GYG2, glycogenin 2 in Sus scrofa

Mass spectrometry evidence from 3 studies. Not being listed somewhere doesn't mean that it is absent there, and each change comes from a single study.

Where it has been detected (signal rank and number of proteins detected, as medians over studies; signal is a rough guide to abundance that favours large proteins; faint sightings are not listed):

- breast  #880 of 2200 (1 study)
- longissimus dorsi muscle  #2200 of 5100 (1 study)
- pancreatic ductal organoids  #4500 of 8300 (1 study)

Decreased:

- longissimus dorsi muscle of large-body Lijiang pigs | 6 months vs 0 months old, large-body Lijiang pigs | 2.9-fold (n=3)